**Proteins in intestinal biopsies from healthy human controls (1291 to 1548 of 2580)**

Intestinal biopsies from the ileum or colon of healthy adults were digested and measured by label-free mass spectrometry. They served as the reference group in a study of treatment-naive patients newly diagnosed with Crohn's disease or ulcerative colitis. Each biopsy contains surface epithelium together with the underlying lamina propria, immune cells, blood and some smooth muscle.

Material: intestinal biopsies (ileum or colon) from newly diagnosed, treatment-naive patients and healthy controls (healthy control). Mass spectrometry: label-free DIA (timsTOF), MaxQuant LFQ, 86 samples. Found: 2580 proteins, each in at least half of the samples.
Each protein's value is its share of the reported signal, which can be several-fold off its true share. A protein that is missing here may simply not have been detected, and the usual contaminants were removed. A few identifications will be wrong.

1291. HADHA, Trifunctional enzyme subunit alpha, mitochondrial — 110 ppm
1292. GSK3B, Glycogen synthase kinase-3 beta — 110 ppm
1293. UBE2V2, Ubiquitin-conjugating enzyme E2 variant 2 — 110 ppm
1294. IDH3B, Isocitrate dehydrogenase [NAD] subunit beta, mitochondrial — 110 ppm
1295. TIAL1, Nucleolysin TIAR — 110 ppm
1296. ADAR, Double-stranded RNA-specific adenosine deaminase — 110 ppm
1297. EMC7, Endoplasmic reticulum membrane protein complex subunit 7 — 110 ppm
1298. NFS1, Cysteine desulfurase — 110 ppm
1299. NUCB1, Nucleobindin-1 — 110 ppm
1300. KDM1A, Lysine-specific histone demethylase 1A — 110 ppm
1301. MINPP1, Multiple inositol polyphosphate phosphatase 1 — 110 ppm
1302. SMTN, Smoothelin — 110 ppm
1303. MRPL53, Large ribosomal subunit protein mL53 — 110 ppm
1304. MYOF, Myoferlin — 110 ppm
1305. SPR, Sepiapterin reductase — 110 ppm
1306. FCSK, L-fucose kinase — 110 ppm
1307. LUC7L, Putative RNA-binding protein Luc7-like 1 — 110 ppm
1308. FGA, Fibrinogen alpha chain — 110 ppm
1309. PSMD5, 26S proteasome non-ATPase regulatory subunit 5 — 110 ppm
1310. TBCA, Tubulin-specific chaperone A — 110 ppm
1311. ETFA, Electron transfer flavoprotein subunit alpha, mitochondrial — 110 ppm
1312. ATG4B, Cysteine protease ATG4B — 110 ppm
1313. FKBP9, Peptidyl-prolyl cis-trans isomerase FKBP9 — 110 ppm
1314. SRPRA, Signal recognition particle receptor subunit alpha — 110 ppm
1315. PLCG2, 1-phosphatidylinositol 4,5-bisphosphate phosphodiesterase gamma-2 — 110 ppm
1316. UBAC2, Ubiquitin-associated domain-containing protein 2 — 110 ppm
1317. ABCB8, Mitochondrial potassium channel ATP-binding subunit — 110 ppm
1318. POLG, DNA polymerase subunit gamma-1 — 110 ppm
1319. LAMA3, Laminin subunit alpha-3 — 110 ppm
1320. TF, Serotransferrin — 110 ppm
1321. PIP4K2A, Phosphatidylinositol 5-phosphate 4-kinase type-2 alpha — 110 ppm
1322. PFAS, Phosphoribosylformylglycinamidine synthase — 110 ppm
1323. DHRS7, Dehydrogenase/reductase SDR family member 7 — 110 ppm
1324. PSMB4, Proteasome subunit beta type-4 — 100 ppm
1325. SH3GLB2, Endophilin-B2 — 100 ppm
1326. AMBP, Protein AMBP — 100 ppm
1327. MRPL16, Large ribosomal subunit protein uL16m — 100 ppm
1328. CCDC22, Coiled-coil domain-containing protein 22 — 100 ppm
1329. AQR, RNA helicase aquarius — 100 ppm
1330. SHPK, Sedoheptulokinase — 100 ppm
1331. NARS2, Asparaginyl-tRNA synthetase — 100 ppm
1332. PREB, Guanine nucleotide-exchange factor SEC12 — 100 ppm
1333. GATM, Glycine amidinotransferase, mitochondrial — 100 ppm
1334. SAFB, Scaffold attachment factor B1 — 100 ppm
1335. DERPC, Decreased expression in renal and prostate cancer protein — 100 ppm
1336. HNRNPUL1, Heterogeneous nuclear ribonucleoprotein U-like protein 1 — 100 ppm
1337. MRPL37, Large ribosomal subunit protein mL37 — 100 ppm
1338. NLRP6, NACHT, LRR and PYD domains-containing protein 6 — 100 ppm
1339. PAPLN, Papilin — 100 ppm
1340. ARHGAP4, Rho GTPase-activating protein 4 — 100 ppm
1341. CDC5L, Cell division cycle 5-like protein — 100 ppm
1342. DTD1, D-aminoacyl-tRNA deacylase 1 — 100 ppm
1343. CPSF3, Cleavage and polyadenylation specificity factor subunit 3 — 100 ppm
1344. IGSF8, Immunoglobulin superfamily member 8 — 100 ppm
1345. NANS, N-acetylneuraminate-9-phosphate synthase — 100 ppm
1346. QDPR, Dihydropteridine reductase — 100 ppm
1347. GSTA1, Glutathione S-transferase A1 — 100 ppm
1348. SEPTIN2, Septin-2 — 100 ppm
1349. CYRIB, CYFIP-related Rac1 interactor B — 100 ppm
1350. ABRACL, Costars family protein ABRACL — 100 ppm
1351. TK2, Thymidine kinase 2, mitochondrial — 100 ppm
1352. THUMPD1, THUMP domain-containing protein 1 — 100 ppm
1353. PRAF2, PRA1 family protein 2 — 100 ppm
1354. ITGAM, Integrin alpha-M — 100 ppm
1355. CCS, Copper chaperone for superoxide dismutase — 100 ppm
1356. EEA1, Early endosome antigen 1 — 100 ppm
1357. ARPC5L, Actin-related protein 2/3 complex subunit 5-like protein — 100 ppm
1358. MTMR11, Myotubularin-related protein 11 — 100 ppm
1359. CSE1L, Exportin-2 — 100 ppm
1360. SH3BP1, SH3 domain-binding protein 1 — 100 ppm
1361. CMAS, N-acylneuraminate cytidylyltransferase — 100 ppm
1362. MRPL45, Large ribosomal subunit protein mL45 — 100 ppm
1363. PURA, Transcriptional activator protein Pur-alpha — 100 ppm
1364. MRPL34, Large ribosomal subunit protein bL34m — 100 ppm
1365. ALDH3B1, Aldehyde dehydrogenase family 3 member B1 — 99 ppm
1366. PTK7, Inactive tyrosine-protein kinase 7 — 99 ppm
1367. MYO7B, Unconventional myosin-VIIb — 99 ppm
1368. NPM1, Nucleophosmin — 99 ppm
1369. NDUFAF3, NADH dehydrogenase [ubiquinone] 1 alpha subcomplex assembly factor 3 — 99 ppm
1370. GBF1, Golgi-specific brefeldin A-resistance guanine nucleotide exchange factor 1 — 99 ppm
1371. RBP2, Retinol-binding protein 2 — 98 ppm
1372. MCM7, DNA replication licensing factor MCM7 — 98 ppm
1373. CYB5B, Cytochrome b5 type B — 98 ppm
1374. APOBEC3F, DNA dC->dU-editing enzyme APOBEC-3F — 98 ppm
1375. PARP10, Protein mono-ADP-ribosyltransferase PARP10 — 98 ppm
1376. MGAT1, Alpha-1,3-mannosyl-glycoprotein 2-beta-N-acetylglucosaminyltransferase — 98 ppm
1377. GAK, Cyclin-G-associated kinase — 98 ppm
1378. RANBP9, Ran-binding protein 9 — 98 ppm
1379. SORBS1, Sorbin and SH3 domain-containing protein 1 — 98 ppm
1380. ACP5, Tartrate-resistant acid phosphatase type 5 — 97 ppm
1381. LAD1, Ladinin-1 — 97 ppm
1382. PRPF8, Pre-mRNA-processing-splicing factor 8 — 97 ppm
1383. PTGIS, Prostacyclin synthase — 97 ppm
1384. SNX2, Sorting nexin-2 — 97 ppm
1385. EIF3M, Eukaryotic translation initiation factor 3 subunit M — 97 ppm
1386. ATP5MF, ATP synthase F(0) complex subunit f, mitochondrial — 97 ppm
1387. PAPSS2, Bifunctional 3'-phosphoadenosine 5'-phosphosulfate synthase 2 — 97 ppm
1388. NDUFB6, NADH dehydrogenase [ubiquinone] 1 beta subcomplex subunit 6 — 97 ppm
1389. MRPS33, Small ribosomal subunit protein mS33 — 97 ppm
1390. NFU1, NFU1 iron-sulfur cluster scaffold homolog, mitochondrial — 96 ppm
1391. NSUN2, RNA cytosine C(5)-methyltransferase NSUN2 — 96 ppm
1392. TNKS1BP1, 182 kDa tankyrase-1-binding protein — 96 ppm
1393. LTA4H, Leukotriene A-4 hydrolase — 96 ppm
1394. CD2BP2, CD2 antigen cytoplasmic tail-binding protein 2 — 96 ppm
1395. PALLD, Palladin — 96 ppm
1396. SF3A2, Splicing factor 3A subunit 2 — 96 ppm
1397. PDLIM7, PDZ and LIM domain protein 7 — 96 ppm
1398. CLPP, ATP-dependent Clp protease proteolytic subunit, mitochondrial — 96 ppm
1399. PDCD5, Programmed cell death protein 5 — 96 ppm
1400. USP9X, Ubiquitin carboxyl-terminal hydrolase 9X — 96 ppm
1401. TJP1, Tight junction protein 1 — 95 ppm
1402. DHX16, Pre-mRNA-splicing factor ATP-dependent RNA helicase DHX16 — 95 ppm
1403. SLC12A9, Solute carrier family 12 member 9 — 95 ppm
1404. SCAMP3, Secretory carrier-associated membrane protein 3 — 95 ppm
1405. NOMO1, BOS complex subunit NOMO1 — 95 ppm
1406. CPSF6, Cleavage and polyadenylation specificity factor subunit 6 — 95 ppm
1407. MLYCD, Malonyl-CoA decarboxylase, mitochondrial — 95 ppm
1408. PTPRC, Receptor-type tyrosine-protein phosphatase C — 95 ppm
1409. MRC2, C-type mannose receptor 2 — 95 ppm
1410. FLOT1, Flotillin-1 — 95 ppm
1411. AKAP8L, A-kinase anchor protein 8-like — 95 ppm
1412. LIG3, DNA ligase 3 — 94 ppm
1413. ROCK1, Rho-associated protein kinase 1 — 94 ppm
1414. SNX4, Sorting nexin-4 — 94 ppm
1415. ABCE1, ATP-binding cassette sub-family E member 1 — 94 ppm
1416. PCNA, Proliferating cell nuclear antigen — 94 ppm
1417. ATM, Serine-protein kinase ATM — 94 ppm
1418. SPTLC1, Serine palmitoyltransferase 1 — 94 ppm
1419. PDK3, [Pyruvate dehydrogenase (acetyl-transferring)] kinase isozyme 3, mitochondrial — 94 ppm
1420. ADH1B, All-trans-retinol dehydrogenase [NAD(+)] ADH1B — 93 ppm
1421. TJP2, Tight junction protein 2 — 93 ppm
1422. FUT6, 4-galactosyl-N-acetylglucosaminide 3-alpha-L-fucosyltransferase FUT6 — 93 ppm
1423. TSG101, Tumor susceptibility gene 101 protein — 93 ppm
1424. CASP1, Caspase-1 — 93 ppm
1425. GNS, N-acetylglucosamine-6-sulfatase — 93 ppm
1426. DDX28, Probable ATP-dependent RNA helicase DDX28 — 93 ppm
1427. APCS, Serum amyloid P-component — 93 ppm
1428. SEPHS2, Selenide, water dikinase 2 — 93 ppm
1429. HS1BP3, HCLS1-binding protein 3 — 92 ppm
1430. CPO, Carboxypeptidase O — 92 ppm
1431. CYB5A, Cytochrome b5 — 92 ppm
1432. G3BP1, Ras GTPase-activating protein-binding protein 1 — 92 ppm
1433. MRPS18A, Large ribosomal subunit protein mL66 — 92 ppm
1434. SNX3, Sorting nexin-3 — 92 ppm
1435. SIRT3, NAD-dependent protein deacetylase sirtuin-3, mitochondrial — 92 ppm
1436. PFN2, Profilin-2 — 92 ppm
1437. SCCPDH, Saccharopine dehydrogenase-like oxidoreductase — 92 ppm
1438. MYO5C, Unconventional myosin-Vc — 92 ppm
1439. GLG1, Golgi apparatus protein 1 — 92 ppm
1440. SRP72, Signal recognition particle subunit SRP72 — 92 ppm
1441. NOP2, 28S rRNA (cytosine(4447)-C(5))-methyltransferase — 92 ppm
1442. SLC25A3, Solute carrier family 25 member 3 — 92 ppm
1443. RBBP7, Histone-binding protein RBBP7 — 92 ppm
1444. LXN, Latexin — 91 ppm
1445. MFN2, Mitofusin-2 — 91 ppm
1446. GALT, Galactose-1-phosphate uridylyltransferase — 91 ppm
1447. MEP1A, Meprin A subunit alpha — 91 ppm
1448. COQ5, 2-methoxy-6-polyprenyl-1,4-benzoquinol methylase, mitochondrial — 91 ppm
1449. LGALS1, Galectin-1 — 91 ppm
1450. COL5A1, Collagen alpha-1(V) chain — 91 ppm
1451. LMAN2, Vesicular integral-membrane protein VIP36 — 91 ppm
1452. ERAP2, Endoplasmic reticulum aminopeptidase 2 — 90 ppm
1453. ACIN1, Apoptotic chromatin condensation inducer in the nucleus — 90 ppm
1454. ARHGAP27, Rho GTPase-activating protein 27 — 90 ppm
1455. SCRIB, Protein scribble homolog — 90 ppm
1456. HLA-C, HLA class I histocompatibility antigen, C alpha chain — 90 ppm
1457. DNAJB1, DnaJ homolog subfamily B member 1 — 90 ppm
1458. APMAP, Adipocyte plasma membrane-associated protein — 89 ppm
1459. ACACA, Acetyl-CoA carboxylase 1 — 89 ppm
1460. PAICS, Bifunctional phosphoribosylaminoimidazole carboxylase/phosphoribosylaminoimidazole succinocarboxamide synthetase — 89 ppm
1461. TUBGCP2, Gamma-tubulin complex component 2 — 89 ppm
1462. TTC38, Tetratricopeptide repeat protein 38 — 89 ppm
1463. IQGAP2, Ras GTPase-activating-like protein IQGAP2 — 89 ppm
1464. TEX264, Testis-expressed protein 264 — 89 ppm
1465. GALNT12, Polypeptide N-acetylgalactosaminyltransferase 12 — 89 ppm
1466. PTGR3, Prostaglandin reductase 3 — 89 ppm
1467. AP1M1, AP-1 complex subunit mu-1 — 89 ppm
1468. RDH14, Retinol dehydrogenase 14 — 88 ppm
1469. A1CF, APOBEC1 complementation factor — 88 ppm
1470. AMPD2, AMP deaminase 2 — 88 ppm
1471. PDXK, Pyridoxal kinase — 88 ppm
1472. TIMM10B, Mitochondrial import inner membrane translocase subunit Tim10 B — 88 ppm
1473. UBE2G1, Ubiquitin-conjugating enzyme E2 G1 — 88 ppm
1474. POLD1, DNA polymerase delta catalytic subunit — 88 ppm
1475. EPS8L2, Epidermal growth factor receptor kinase substrate 8-like protein 2 — 88 ppm
1476. PLEKHA7, Pleckstrin homology domain-containing family A member 7 — 88 ppm
1477. FKBP3, Peptidyl-prolyl cis-trans isomerase FKBP3 — 87 ppm
1478. OAS3, 2'-5'-oligoadenylate synthase 3 — 87 ppm
1479. ALDH1L2, Mitochondrial 10-formyltetrahydrofolate dehydrogenase — 87 ppm
1480. DOP1B, Protein DOP1B — 87 ppm
1481. GNAO1, Guanine nucleotide-binding protein G(o) subunit alpha — 87 ppm
1482. GMPPA, Mannose-1-phosphate guanylyltransferase regulatory subunit alpha — 87 ppm
1483. ANKZF1, tRNA endonuclease ANKZF1 — 87 ppm
1484. SRP14, Signal recognition particle 14 kDa protein — 86 ppm
1485. WARS1, Tryptophan--tRNA ligase, cytoplasmic — 86 ppm
1486. EWSR1, RNA-binding protein EWS — 86 ppm
1487. GAPVD1, GTPase-activating protein and VPS9 domain-containing protein 1 — 86 ppm
1488. TNPO1, Transportin-1 — 86 ppm
1489. ACADM, Medium-chain specific acyl-CoA dehydrogenase, mitochondrial — 86 ppm
1490. IGLV1-47, Immunoglobulin lambda variable 1-47 — 86 ppm
1491. RAB8A, Ras-related protein Rab-8A — 86 ppm
1492. SNRPD3, Small nuclear ribonucleoprotein Sm D3 — 86 ppm
1493. LIMA1, LIM domain and actin-binding protein 1 — 86 ppm
1494. CPSF2, Cleavage and polyadenylation specificity factor subunit 2 — 86 ppm
1495. LEMD3, Inner nuclear membrane protein Man1 — 86 ppm
1496. EIF5B, Eukaryotic translation initiation factor 5B — 86 ppm
1497. FOXRED1, FAD-dependent oxidoreductase domain-containing protein 1 — 86 ppm
1498. UQCRQ, Cytochrome b-c1 complex subunit 8 — 86 ppm
1499. SMARCC1, SWI/SNF complex subunit SMARCC1 — 86 ppm
1500. PPP1R7, Protein phosphatase 1 regulatory subunit 7 — 85 ppm
1501. FDXR, NADPH:adrenodoxin oxidoreductase, mitochondrial — 85 ppm
1502. DDX46, Probable ATP-dependent RNA helicase DDX46 — 85 ppm
1503. VPS35L, VPS35 endosomal protein-sorting factor-like — 85 ppm
1504. COL4A1, Collagen alpha-1(IV) chain — 85 ppm
1505. MRPL58, Large ribosomal subunit protein mL62 — 84 ppm
1506. POLDIP2, Polymerase delta-interacting protein 2 — 84 ppm
1507. NAT10, RNA cytidine acetyltransferase — 84 ppm
1508. APPL2, DCC-interacting protein 13-beta — 84 ppm
1509. EIF2B5, Translation initiation factor eIF2B subunit epsilon — 84 ppm
1510. GDPD3, Lysophospholipase D GDPD3 — 84 ppm
1511. GALNS, N-acetylgalactosamine-6-sulfatase — 84 ppm
1512. EIPR1, EARP and GARP complex-interacting protein 1 — 84 ppm
1513. NAMPT, Nicotinamide phosphoribosyltransferase — 84 ppm
1514. EIF2B2, Translation initiation factor eIF2B subunit beta — 84 ppm
1515. PDZD11, PDZ domain-containing protein 11 — 84 ppm
1516. COG1, Conserved oligomeric Golgi complex subunit 1 — 83 ppm
1517. MRPS14, Small ribosomal subunit protein uS14m — 83 ppm
1518. GSTK1, Glutathione S-transferase kappa 1 — 83 ppm
1519. BAX, Apoptosis regulator BAX — 83 ppm
1520. TOMM22, Mitochondrial import receptor subunit TOM22 homolog — 83 ppm
1521. CDHR2, Cadherin-related family member 2 — 83 ppm
1522. TLN2, Talin-2 — 83 ppm
1523. TMEM102, Transmembrane protein 102 — 83 ppm
1524. TEP1, Telomerase protein component 1 — 83 ppm
1525. RASIP1, Ras-interacting protein 1 — 83 ppm
1526. TMEM30B, Cell cycle control protein 50B — 83 ppm
1527. EIF4B, Eukaryotic translation initiation factor 4B — 82 ppm
1528. RNF213, E3 ubiquitin-protein ligase RNF213 — 82 ppm
1529. APPL1, DCC-interacting protein 13-alpha — 82 ppm
1530. PLEKHA6, Pleckstrin homology domain-containing family A member 6 — 82 ppm
1531. MAP1B, Microtubule-associated protein 1B — 82 ppm
1532. PLG, Plasminogen — 82 ppm
1533. ATP1B1, Sodium/potassium-transporting ATPase subunit beta-1 — 82 ppm
1534. FSCN1, Fascin — 82 ppm
1535. U2AF2, Splicing factor U2AF 65 kDa subunit — 81 ppm
1536. PGAM1, Phosphoglycerate mutase 1 — 81 ppm
1537. USP5, Ubiquitin carboxyl-terminal hydrolase 5 — 81 ppm
1538. RNF31, E3 ubiquitin-protein ligase RNF31 — 81 ppm
1539. LRRC59, Leucine-rich repeat-containing protein 59 — 81 ppm
1540. TAPBPL, Tapasin-related protein — 81 ppm
1541. EIF3D, Eukaryotic translation initiation factor 3 subunit D — 81 ppm
1542. CTBP1, C-terminal-binding protein 1 — 81 ppm
1543. SNX1, Sorting nexin-1 — 81 ppm
1544. ERP44, Endoplasmic reticulum resident protein 44 — 81 ppm
1545. ANK2, Ankyrin-2 — 81 ppm
1546. F8A1, 40-kDa huntingtin-associated protein — 81 ppm
1547. UNC13D, Protein unc-13 homolog D — 81 ppm
1548. ABHD16A, Phosphatidylserine lipase ABHD16A — 80 ppm